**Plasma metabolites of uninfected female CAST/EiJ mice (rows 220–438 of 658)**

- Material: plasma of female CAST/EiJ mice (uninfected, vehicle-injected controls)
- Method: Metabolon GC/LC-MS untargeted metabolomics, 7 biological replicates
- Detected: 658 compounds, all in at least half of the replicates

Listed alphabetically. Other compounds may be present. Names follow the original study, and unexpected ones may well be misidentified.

- Daidzein
- Daidzein 7-O-glucuronide
- Daidzein sulfate
- Deoxycarnitine
- Deoxycholic acid
- DG 14:0_18:1 or DG 16:0_16:1 (tentative) | detected in 6 of 7
- DG 16:0_18:1 (tentative)
- DG 16:0_18:2 (tentative)
- DG 16:0_18:3 (tentative)
- DG 16:0_20:4 (tentative)
- DG 16:1_18:2 (tentative) | detected in 6 of 7
- DG 16:1_18:2 or DG 16:0_18:3 (tentative)
- DG 16:1_20:4 (tentative) | detected in 5 of 7
- DG 18:0/20:4 (tentative)
- DG 18:0_18:2 (tentative)
- DG 18:1_18:1 (tentative)
- DG 18:1_18:2
- DG 18:1_20:4 (tentative)
- DG 18:2_18:2 (tentative)
- DG 18:2_18:3 (tentative)
- DG 18:2_20:4 (tentative)
- DG 18:2_22:6 (tentative)
- DHA
- Dihydrobiopterin
- Dihydrocaffeic acid sulfate
- Dihydroferulic acid | detected in 6 of 7
- Dihydroferulic acid sulfate
- Dihydroorotic acid
- Dimethyl sulfone | detected in 6 of 7
- Dimethylglycine
- Docosanedioic acid
- Dodecanedioic acid
- Eicosanedioic acid
- EPA
- Equol glucuronide
- Equol sulfate
- Ergothioneine
- Erythronic acid (tentative)
- Ethyl glucuronide | detected in 4 of 7
- Ethylmalonic acid
- FA 10:0
- FA 10:1 (tentative)
- FA 11:1
- FA 12:0
- FA 12:1
- FA 12:2 (tentative)
- FA 14:1
- FA 14:2 (tentative)
- FA 16:1;DC (tentative)
- FA 16:2
- FA 17:0
- FA 17:1
- FA 18:3
- FA 19:0
- FA 19:1
- FA 20:0
- FA 20:1
- FA 20:2
- FA 20:3
- FA 22:1
- FA 22:2
- FA 22:4
- FA 22:5
- FA 24:6
- FA 6:0
- FA 7:1;DC (tentative) | detected in 6 of 7
- FA 8:0
- FAD
- Ferulic acid
- Ferulic acid 4-sulfate
- Formiminoglutamic acid
- Fructose | detected in 6 of 7
- Fumaric acid
- Galactonic acid
- gamma-Glutamyl-epsilon-lysine | detected in 6 of 7
- gamma-Glutamylcitrulline (tentative)
- gamma-Glutamylglutamic acid
- gamma-Glutamylglutamine
- gamma-Glutamylglycine
- gamma-Glutamylisoleucine (tentative)
- gamma-Glutamylleucine
- gamma-Glutamyllysine
- gamma-Glutamylmethionine
- gamma-Glutamylphenylalanine
- gamma-Glutamylthreonine
- gamma-Glutamyltryptophan | detected in 6 of 7
- gamma-Glutamyltyrosine
- gamma-Glutamylvaline
- gamma-Tocopherol or beta-Tocopherol
- Genistein | detected in 6 of 7
- Genistein glucuronide (tentative)
- Genistein sulfate (tentative)
- Gentisic acid
- Gluconic acid
- Glucose
- Glucuronic acid
- Glutamic acid
- Glutamine
- Glutaric acid
- Glutathione disulfide
- Glyceric acid
- Glycerol
- Glycerol 3-phosphate
- Glycerophosphocholine
- Glycerophosphoethanolamine
- Glycerophosphoglycerol
- Glycine
- Glycitein sulfate
- Glycolic acid | detected in 6 of 7
- Guaiacol sulfate
- Guanidoacetic acid
- Gulonic acid (tentative)
- Heme
- Hercynine (tentative)
- Hexadecanedioic acid
- Hexanoylglycine
- HexCer 18:1;O2/16:0
- HexCer 18:1;O2/18:0
- HexCer 18:1;O2/24:1 (tentative)
- HexCer 38:1;O2 (tentative) | detected in 6 of 7
- HexCer 41:2;O2 (tentative)
- Hippuric acid
- Histamine
- Histidine
- Homoarginine
- Homocitrulline
- Homostachydrine (tentative)
- Homovanillic acid sulfate | detected in 5 of 7
- Hydantoin-5-propionic acid
- Hydroquinone sulfate | detected in 5 of 7
- Hypotaurine
- Imidazoleacetic acid
- Imidazolepropionic acid
- Iminodiacetic acid
- IMP | detected in 5 of 7
- Indole-3-carboxaldehyde
- Indole-3-carboxylic acid
- Indoleacetic acid
- Indoleacetylcarnitine (tentative)
- Indoleacetylglycine
- Indoleacrylic acid
- Indolelactic acid
- Indolepropionic acid
- Indolepropionylglycine | detected in 6 of 7
- Indoxyl sulfate
- Inosine
- Isocaproylglycine
- Isocitric lactone
- Isoleucine
- Isovaleric acid
- Isovalerylglycine
- Kynurenic acid
- Kynurenine
- LacCer 18:1;O2/16:0 | detected in 5 of 7
- Lactic acid
- Leucine
- Linoleic acid
- Linoleoyl ethanolamide
- LPC 16:0
- LPC 16:0 (tentative)
- LPC 16:1 (tentative)
- LPC 18:0
- LPC 18:1
- LPC 18:2
- LPC 18:3 (tentative)
- LPC 20:4 (tentative)
- LPC 24:0
- LPC P-16:0 (tentative)
- LPE 16:0
- LPE 18:0
- LPE 18:0 (tentative)
- LPE 18:1
- LPE 18:2 (tentative)
- LPE 20:4 (tentative)
- LPE P-16:0 (tentative)
- LPE P-18:0 (tentative)
- LPE P-18:1 (tentative) | detected in 6 of 7
- LPG 16:0 (tentative) | detected in 6 of 7
- LPG 18:2 (tentative)
- LPI 16:0
- LPI 18:0
- LPI 18:1 | detected in 4 of 7
- LPI 18:2 (tentative)
- LPI 20:4 (tentative)
- Lysine
- Malic acid
- Malonic acid | detected in 6 of 7
- Mannitol or Sorbitol
- Mannose
- Methionine
- Methionine sulfone
- Methionine sulfoxide
- Methyl glucopyranoside
- Methyl indole-3-acetate
- Methylsuccinic acid
- MG 14:0 | detected in 5 of 7
- MG 16:0
- MG 16:1 (tentative) | detected in 6 of 7
- MG 18:1
- MG 18:2
- MG 18:3
- MG 20:2 | detected in 6 of 7
- MG 20:2 (tentative) | detected in 6 of 7
- MG 20:3
- MG 20:4
- MG 22:6 | detected in 6 of 7
- MG 22:6 (tentative) | detected in 4 of 7
- myo-Inositol | detected in 6 of 7
- Myristic acid
- N,N,N-Trimethyl-5-aminovaleric acid
- N,N,N-Trimethyl-alanylproline betaine
- N-Acetyl-1-methylhistidine (tentative)
- N-Acetyl-2-aminooctanoic acid (tentative)
- N-Acetyl-3-methylhistidine (tentative)
- N-Acetyl-beta-alanine
- N-Acetylalanine | detected in 6 of 7
- N-Acetylarginine | detected in 6 of 7
- N-Acetylasparagine
- N-Acetylaspartic acid